Proteome of upland cotton (Gossypium hirsutum) developing pollen at the tetrad stage, control temperature (rows 1–340 of 4420)

Developing male germ cells of upland cotton were collected at the tetrad stage, just after meiosis, when the four haploid microspores are still held together in a callose wall inside the anther. The plants were grown at normal temperature and served as controls for a heat-stress study (38/28 °C day/night) of pollen development.

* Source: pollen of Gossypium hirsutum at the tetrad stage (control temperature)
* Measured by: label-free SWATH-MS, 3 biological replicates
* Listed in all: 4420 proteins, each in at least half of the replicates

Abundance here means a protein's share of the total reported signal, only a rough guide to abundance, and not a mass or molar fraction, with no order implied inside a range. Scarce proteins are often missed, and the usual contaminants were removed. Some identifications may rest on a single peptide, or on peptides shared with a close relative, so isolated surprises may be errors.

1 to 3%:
Nucleoside diphosphate kinase (LOC107900804); 23.6 kDa heat shock protein, mitochondrial isoform X2 (LOC107933459); Benzaldehyde dehydrogenase, mitochondrial (LOC107946218); 23.6 kDa heat shock protein, mitochondrial isoform X2 (LOC107955124); Histone H4 (LOC107957992).

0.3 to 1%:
A0A1U8N0A9; A0A1U8NH92; A0A1U8P135; A0A1U8PLI8; Fiber dehydroascorbate reductase protein (DHAR1); Elongation factor 1-alpha (EF1A6); Ferritin (FER2); Peptidyl-prolyl cis-trans isomerase (LOC107889059); 40S ribosomal protein S18 (LOC107889621); CBS domain-containing protein CBSX3, mitochondrial (LOC107895150); 20 kDa chaperonin, chloroplastic (LOC107901038); Malate dehydrogenase (LOC107903665); Uncharacterized protein (LOC107904508); GTP-binding nuclear protein (LOC107909225); beta-ketoacyl-[acyl-carrier-protein] synthase I (LOC107911343); Proteasome subunit alpha type (LOC107911700); Histone H3 (LOC107914366); PR protein class 10 (LOC107915337); 60S ribosomal protein L23 (LOC107922788); Probable mitochondrial-processing peptidase subunit beta, mitochondrial (LOC107924270); phosphoribosylformylglycinamidine cyclo-ligase (LOC107924705); Heat shock 70 kDa protein 6, chloroplastic (LOC107927450); Cysteine synthase (LOC107928527); glutathione transferase (LOC107929953); ATP-dependent Clp protease proteolytic subunit (LOC107930114); ATP synthase subunit d, mitochondrial (LOC107930653); Co-chaperone protein p23 (LOC107931244); Elongation factor Tu (LOC107936898).
Glutaredoxin-dependent peroxiredoxin (LOC107939497); Tetraketide alpha-pyrone reductase 1 (LOC107941000); NADH dehydrogenase [ubiquinone] iron-sulfur protein 4, mitochondrial (LOC107942622); Heat shock 70 kDa protein, mitochondrial (LOC107947388); Protein groES (LOC107949067); 40S ribosomal protein S25 (LOC107949103); 14-3-3 protein 6 (LOC107949143); Elongation factor Tu (LOC107949645); Luminal binding protein (LOC107950133); inositol-3-phosphate synthase (LOC107950394); Protein usf (LOC107954759); 17.3 kDa class II heat shock protein (LOC107958855); Elongation factor 1-beta 2 isoform X1 (LOC107959285); Prohibitin (LOC107959895); Annexin (LOC121202824).

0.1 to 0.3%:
A0A1U8HID4; A0A1U8JFJ2; A0A1U8JT87; A0A1U8LU39; A0A1U8M9V0; A0A1U8N4I9; A0A1U8N4S6; A0A1U8N9C6; A0A1U8NEF9.
Actin depolymerizing factor 2 (ADF2); ATP synthase subunit alpha (atp1); Triosephosphate isomerase, cytosolic (D2D303); Isocitrate dehydrogenase [NADP] (D2D324); Elongation factor 1-alpha (EF1A7); Non-specific lipid-transfer protein (FSltp3); Triosephosphate isomerase, cytosolic (LOC107886002); MLP-like protein 423 (LOC107886601); LOW QUALITY PROTEIN: 4-coumarate--CoA ligase-like 1 (LOC107888070).
60S ribosomal protein L14-2 (LOC107888900); Chaperonin CPN60-2, mitochondrial (LOC107890591); Hsp70-Hsp90 organizing protein 3 (LOC107890655); 60S acidic ribosomal protein P1-like (LOC107890794); T-complex protein 1 subunit delta (LOC107890839); Uncharacterized protein At5g02240 (LOC107891063); uracil phosphoribosyltransferase (LOC107891077); Adenosine kinase (LOC107891140); Protein groES (LOC107891462).
Glutaredoxin isoform X2 (LOC107892273); Mitochondrial outer membrane protein porin of 34 kDa (LOC107892361); 40S ribosomal protein S12 (LOC107893427); Mitochondrial outer membrane protein porin 4 (LOC107893556); Probable aldo-keto reductase 1 (LOC107894865); Major pollen allergen Bet v 1-A (LOC107896610); Stromal 70 kDa heat shock-related protein, chloroplastic (LOC107896771); U2 small nuclear ribonucleoprotein A (LOC107896860); Thioredoxin H-type (LOC107897616).
thioredoxin-dependent peroxiredoxin (LOC107898212); Enoyl-[acyl-carrier-protein] reductase [NADH], chloroplastic (LOC107898485); Transaldolase (LOC107898983); glycine--tRNA ligase (LOC107898984); Flowering locus K homology domain isoform X2 (LOC107899167); Aspartate aminotransferase (LOC107901617); 60S ribosomal protein L11 (LOC107901696); Fasciclin-like arabinogalactan protein 21 (LOC107901753); GrpE protein homolog (LOC107903476).
3-oxoacyl-[acyl-carrier-protein] reductase (LOC107903899); 26S protease regulatory subunit S10B homolog B (LOC107904961); Protein disulfide-isomerase (LOC107905224); Adenylosuccinate synthetase, chloroplastic (LOC107905338); Glutaredoxin-dependent peroxiredoxin (LOC107905354); Peroxidase (LOC107905464); Acetyltransferase component of pyruvate dehydrogenase complex (LOC107906083); Chaperonin CPN60-like 2, mitochondrial (LOC107906100); RuBisCO large subunit-binding protein subunit beta, chloroplastic (LOC107906140).
Osmotin-like protein (LOC107906537); La protein 1 (LOC107906952); 26S proteasome regulatory subunit 8 homolog A (LOC107907252); GDSL esterase/lipase At5g22810 (LOC107908197); Succinate--CoA ligase [ADP-forming] subunit alpha, mitochondrial (LOC107909029); Thioredoxin O1, mitochondrial (LOC107909829); Dihydrolipoyl dehydrogenase (LOC107910553); Small nuclear ribonucleoprotein Sm D3 (LOC107910684); Luminal-binding protein 5 (LOC107911406).
phosphoglucomutase (alpha-D-glucose-1,6-bisphosphate-dependent) (LOC107911553); Fasciclin-like arabinogalactan protein 21 (LOC107913683); Calcyclin-binding protein (LOC107913790); 26S proteasome regulatory subunit 7A (LOC107913828); Cytochrome c oxidase subunit 5b-2, mitochondrial (LOC107913912); Dihydrolipoamide acetyltransferase component of pyruvate dehydrogenase complex (LOC107914045); Prohibitin (LOC107914214); 40S ribosomal protein S4 (LOC107914616); Chaperonin 60 subunit beta 2, chloroplastic (LOC107915751).
Glycine-rich protein 2 (LOC107916754); Dirigent protein (LOC107916918); Malate dehydrogenase (LOC107917747); Multiple organellar RNA editing factor 8, chloroplastic/mitochondrial (LOC107917862); Phosphoglycerate kinase (LOC107917863); Tryptophan synthase (LOC107919875); Uncharacterized protein At1g32220, chloroplastic (LOC107920466); Gamma carbonic anhydrase 1, mitochondrial (LOC107922007); Phosphoglycerate kinase (LOC107922096).
Glycine-rich protein 2 (LOC107922149); Peptidyl-prolyl cis-trans isomerase (LOC107922329); S-formylglutathione hydrolase (LOC107922353); 60S ribosomal protein L21-1 (LOC107922438); 60S ribosomal protein L14-2 (LOC107924128); Protein disulfide-isomerase (LOC107924246); NADH dehydrogenase [ubiquinone] 1 alpha subcomplex subunit 9, mitochondrial (LOC107924457); Elongation factor 1-alpha (LOC107924550); dihydrolipoyl dehydrogenase (LOC107926533).
Glyceraldehyde-3-phosphate dehydrogenase (LOC107926568); 40S ribosomal protein S19-3 (LOC107928243); Upstream activation factor subunit UAF30 (LOC107929407); Protein BOBBER 1 (LOC107930277); 40S ribosomal protein S21 (LOC107930881); 26S protease regulatory subunit 6A homolog (LOC107930935); Uncharacterized protein isoform X1 (LOC107932828); Peptidyl-prolyl cis-trans isomerase (LOC107933119); Eukaryotic translation initiation factor 3 subunit J (LOC107933246).
Glutamate dehydrogenase (LOC107933490); Glycine-rich RNA-binding protein 2, mitochondrial (LOC107934430); Heat shock 70 kDa protein (LOC107936049); 60S ribosomal protein L14-1 (LOC107936251); Protein TIC 40, chloroplastic isoform X1 (LOC107936809); NADP-dependent D-sorbitol-6-phosphate dehydrogenase-like (LOC107936995); Serine/arginine-rich splicing factor RSZ22 (LOC107937928); Protein transport protein SEC13 homolog B (LOC107939882); peptidylprolyl isomerase (LOC107940278).
Succinate dehydrogenase subunit 5, mitochondrial (LOC107940310); Beta-xylosidase/alpha-L-arabinofuranosidase 2 (LOC107940742); Probable 2-oxoglutarate-dependent dioxygenase AOP1 isoform X3 (LOC107942044); glycerol-1-phosphatase (LOC107942733); CCT-theta (LOC107942844); Glycine-rich RNA-binding protein (LOC107942897); 40S ribosomal protein S17 (LOC107943271); Probable calcium-binding protein CML13 (LOC107943447); Gamma carbonic anhydrase-like 1, mitochondrial (LOC107944889).
Peptidyl-prolyl cis-trans isomerase (LOC107945048); Proline iminopeptidase (LOC107945122); Aconitate hydratase (LOC107945794); nucleoside-diphosphate kinase (LOC107947125); diaminopimelate epimerase (LOC107948874); glutathione transferase (LOC107948962); 3-hydroxyacyl-[acyl-carrier-protein] dehydratase (LOC107951686); fumarate hydratase (LOC107953056); Glycine-rich RNA-binding protein 2, mitochondrial (LOC107953481).
Chloroplast envelope quinone oxidoreductase homolog (LOC107953985); Heterogeneous nuclear ribonucleoprotein 1 (LOC107954030); 40S ribosomal protein S15a-1 (LOC107954076); 60S ribosomal protein L5 (LOC107954724); NADH dehydrogenase [ubiquinone] iron-sulfur protein 1, mitochondrial (LOC107954824); phosphoserine transaminase (LOC107955090); Formate dehydrogenase, mitochondrial (LOC107955590); Glyceraldehyde-3-phosphate dehydrogenase (LOC107957019); Protein BLISTER isoform X2 (LOC107957074).
Proteasome subunit alpha type (LOC107957580); 14-3-3-like protein (LOC107957777); Peamaclein (LOC107958169); Proteasome subunit alpha type (LOC107958303); RNA helicase (LOC107958960); 60S ribosomal protein L12-3 (LOC107959027); 40S ribosomal protein S9-2 (LOC107959797); NADH dehydrogenase [ubiquinone] flavoprotein 2, mitochondrial (LOC107961044); 14-3-3-like protein (LOC107962421).
Eukaryotic translation initiation factor 3 subunit I (LOC107962788); Serine hydroxymethyltransferase (LOC107962865); Protein disulfide-isomerase (LOC107963870); Naringenin,2-oxoglutarate 3-dioxygenase (LOC121202986); Proteasome subunit beta (psmB1).

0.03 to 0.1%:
A0A1U8I144; A0A1U8J6N9; A0A1U8KBF7; A0A1U8KSH9; A0A1U8LK93; A0A1U8MHW8; A0A1U8MWZ1; A0A1U8N6U5; A0A1U8NF67; ATP synthase subunit alpha, chloroplastic (atpA); ATP synthase subunit delta', mitochondrial (C6GFP5); Mg-protoporphyrin IX chelatase (LOC107886685); Pyruvate dehydrogenase E1 component subunit beta (LOC107886698); Malignant T-cell-amplified sequence 1 homolog (LOC107887316); Protein AGENET DOMAIN (AGD)-CONTAINING P1 (LOC107887969); Proteasome subunit beta (LOC107888373).
Glutaredoxin (LOC107888669); NADPH-dependent aldo-keto reductase, chloroplastic (LOC107888724); Elongation factor 1-beta 2 (LOC107889155); Thioredoxin-like protein Clot (LOC107889220); Protein groES (LOC107889268); Riboflavin synthase isoform X3 (LOC107891252); Heterogeneous nuclear ribonucleoprotein 1 isoform X1 (LOC107892251); 3'(2'),5'-bisphosphate nucleotidase (LOC107892352); Proteasome subunit alpha type (LOC107893369); Proteasome subunit beta (LOC107893487); Uncharacterized protein isoform X1 (LOC107893894); 40S ribosomal protein S16-like (LOC107894283); D-3-phosphoglycerate dehydrogenase (LOC107894299); 40S ribosomal protein S19-3 (LOC107895143); Far upstream element-binding protein 1 (LOC107895341); Aspartyl protease AED3 (LOC107896384).
Glutaredoxin-C4 (LOC107897861); inositol-3-phosphate synthase (LOC107898405); 60S ribosomal protein L4 (LOC107898498); Heat shock cognate 70 kDa protein 2-like (LOC107898826); Glutamine synthetase (LOC107898859); 3-isopropylmalate dehydratase (LOC107898889); ATP synthase subunit beta (LOC107899003); Universal stress protein PHOS32 (LOC107899349); Probable ATP synthase 24 kDa subunit, mitochondrial (LOC107899569); Mitochondrial import receptor subunit TOM40-1 (LOC107900970); NADH-cytochrome b5 reductase (LOC107901281); NADH dehydrogenase [ubiquinone] 1 beta subcomplex subunit 9 (LOC107902028); Glycine-rich protein (LOC107903864); Mitochondrial outer membrane protein porin of 36 kDa (LOC107904061); Dirigent protein (LOC107904172); Peptidyl-prolyl cis-trans isomerase (LOC107905244).
60S acidic ribosomal protein P3 (LOC107907359); 4-coumarate--CoA ligase-like 1 (LOC107908281); LL-diaminopimelate aminotransferase, chloroplastic isoform X2 (LOC107908578); Mitotic checkpoint protein BUB3.2 isoform X1 (LOC107908844); Small nuclear ribonucleoprotein E (LOC107909182); Pyrophosphate--fructose 6-phosphate 1-phosphotransferase subunit beta (LOC107910055); Protoporphyrinogen oxidase (LOC107912235); Acyl-[acyl-carrier-protein] desaturase (LOC107914601); Glycine-rich RNA-binding protein 2, mitochondrial (LOC107914737); 40S ribosomal protein S27 (LOC107915457); Heat shock 70 kDa protein 17 (LOC107915754); Glycine-rich RNA-binding protein RZ1C (LOC107915794); Phosphoglycerate kinase (LOC107917864); 40S ribosomal protein S24 (LOC107918537); Proteasome subunit beta (LOC107919942); Fructose-bisphosphate aldolase (LOC107919978).
Mitochondrial outer membrane protein porin of 36 kDa (LOC107920015); Uncharacterized protein isoform X1 (LOC107920211); Acyl carrier protein (LOC107920707); ACT domain-containing protein ACR (LOC107920740); peptidylprolyl isomerase (LOC107922743); Probable NADH dehydrogenase [ubiquinone] 1 alpha subcomplex subunit 5, mitochondrial isoform X1 (LOC107923836); Glyceraldehyde-3-phosphate dehydrogenase (LOC107924026); Glutathione reductase (LOC107924091); L-ascorbate peroxidase (LOC107924317); glutathione transferase (LOC107924433); Ribosome-recycling factor, chloroplastic (LOC107924544); Chaperonin CPN60-2, mitochondrial (LOC107924729); monodehydroascorbate reductase (NADH) (LOC107925660); 40S ribosomal protein S17 (LOC107926034); Polyadenylate-binding protein RBP45C (LOC107926276); Ubiquitin-conjugating enzyme E2 variant 1D (LOC107928208).
Electron transfer flavoprotein subunit alpha (LOC107928649); Putative retinoblastoma binding protein (LOC107928902); Mitochondrial import inner membrane translocase subunit (LOC107929468); 17.1 kDa class II heat shock protein (LOC107929851); Obg-like ATPase 1 (LOC107930399); Dirigent protein (LOC107931132); Complex III subunit II (LOC107932055); 60S ribosomal protein L26-1 (LOC107932587); HMG-Y-related protein A (LOC107934494); Basic blue protein (LOC107935104); Peptidyl-prolyl cis-trans isomerase E (LOC107935447); Glutaredoxin-dependent peroxiredoxin (LOC107936325); Prefoldin subunit 4 (LOC107936909); COP9 signalosome complex subunit 5a isoform X1 (LOC107937923); Anthocyanidin reductase 2 (LOC107938221); Histone H2A (LOC107938788).
LL-diaminopimelate aminotransferase, chloroplastic isoform X1 (LOC107938864); Pinin (LOC107939223); Histone H2A (LOC107939646); Probable enoyl-CoA hydratase 2, mitochondrial isoform X1 (LOC107939885); 60S ribosomal protein L34-1 (LOC107941785); 60S ribosomal protein L23A-like (LOC107941848); Ubiquitin-fold modifier-conjugating enzyme 1 (LOC107942173); Late embryogenesis abundant protein (LOC107942991); RNA helicase (LOC107943288); ornithine carbamoyltransferase (LOC107943527); Endo-1,31,4-beta-D-glucanase (LOC107943554); Glycine-rich RNA-binding protein 2, mitochondrial (LOC107943566); 4-hydroxy-4-methyl-2-oxoglutarate aldolase (LOC107944541); ATP-dependent Clp protease proteolytic subunit (LOC107945152); cysteine desulfurase (LOC107945333); Mitochondrial outer membrane protein porin 2 (LOC107945707).
3-dehydroquinate synthase (LOC107945797); Cold shock domain-containing protein 3 (LOC107945801); Uncharacterized protein At4g28440 (LOC107946222); E2 ubiquitin-conjugating enzyme (LOC107946874); Probable calcium-binding protein CML13 (LOC107946953); Pyrophosphate--fructose 6-phosphate 1-phosphotransferase subunit alpha (LOC107948223); 26S proteasome regulatory subunit RPN10 (LOC107949106); Ubiquitin-conjugating enzyme E2-17 kDa-like (LOC107950744); Proteasome subunit alpha type (LOC107951081); Nuclear pore complex protein NUP50A-like (LOC107951997); Histone H2A (LOC107952215); Protein SPIRAL1-like 3 (LOC107953489); Aminopeptidase (LOC107953894); Uncharacterized protein (LOC107954560); 14-3-3 protein 4 (LOC107954789); 60S ribosomal protein L38 isoform X2 (LOC107957186).
Chorismate synthase (LOC107957386); S12 (LOC107957395); Acyl-CoA-binding domain-containing protein 4-like (LOC107957443); 26S proteasome non-ATPase regulatory subunit 7 homolog A (LOC107958044); MFP1 attachment factor 1 (LOC107958158); Triosephosphate isomerase, cytosolic (LOC107959115); Stress-response A/B barrel domain-containing protein At5g22580 (LOC107959383); ATP-dependent Clp protease proteolytic subunit (LOC107961929); Glyceraldehyde-3-phosphate dehydrogenase (LOC107962236); NADH-cytochrome b5 reductase (LOC107962630); 60S ribosomal protein L12-3 (LOC107962779); Bifunctional dTDP-4-dehydrorhamnose 3,5-epimerase/dTDP-4-dehydrorhamnose reductase-like (LOC107963680); Non-specific lipid-transfer protein (LTP); Ribulose bisphosphate carboxylase large chain (rbcL); V-type proton ATPase subunit E (VATE).

Histones H3 and H4, translation elongation factors, ribosomal proteins and several chaperones (mitochondrial and class II small heat shock proteins, HSP70s) rank high, which fits young, biosynthetically active cells. Tetraketide alpha-pyrone reductase, an enzyme of sporopollenin synthesis normally made by the tapetum, is also prominent, so material from the surrounding anther locule probably contributes.